**Cavia porcellus AGT, SERPIN domain-containing protein**

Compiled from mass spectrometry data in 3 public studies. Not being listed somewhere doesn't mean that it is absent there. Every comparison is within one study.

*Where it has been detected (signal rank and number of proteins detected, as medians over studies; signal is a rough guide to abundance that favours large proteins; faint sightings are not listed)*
- cochlea — no. 470 of 1300 (1 study)
- sclera — no. 1800 of 6100 (1 study)
- choroid — no. 2000 of 6700 (1 study)

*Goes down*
- left ventricle free wall of guinea pig hearts | aortic constriction plus isoproterenol heart failure vs sham control | 1.4× (n=4)